== MPST – Sulfurtransferase, Gallus gallus [A0A1D5PKN8] ==

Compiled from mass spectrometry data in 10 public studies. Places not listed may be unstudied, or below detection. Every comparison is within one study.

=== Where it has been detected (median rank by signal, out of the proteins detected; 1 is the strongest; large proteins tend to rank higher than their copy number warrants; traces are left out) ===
• skeletal muscle; rank 230 of 1000 (1 study)
• brain; rank 580 of 6300 (1 study)
• liver; rank 460 of 3300 (2 studies, 320 to 600)
• DT40 cells; rank 930 of 6100 (1 study)
• breast muscle; rank 450 of 1300 (1 study)
• bursa of Fabricius (Gallus gallus with Reticuloendotheliosis virus); rank 1600 of 5600 (1 study)
• chondrogenic micromass culture; rank 2000 of 5900 (1 study)
• embryonic fibroblasts; rank 1200 of 2300 (1 study)
• midbrain; rank 3000 of 5800 (1 study)

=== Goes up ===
• day 15 vs day 1 of chondrogenic culture, in chondrogenic micromass cultures from chicken embryonic limb bud chondroprogenitor cells: 2.7× (n=3)
• day 6 vs day 1 of chondrogenic culture, in chondrogenic micromass cultures from chicken embryonic limb bud chondroprogenitor cells: 3.8× (n=3)

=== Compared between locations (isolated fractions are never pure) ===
• migrasomes (trypsin) vs cell body, in Gallus gallus embryo cells: 1.6× higher (n=2)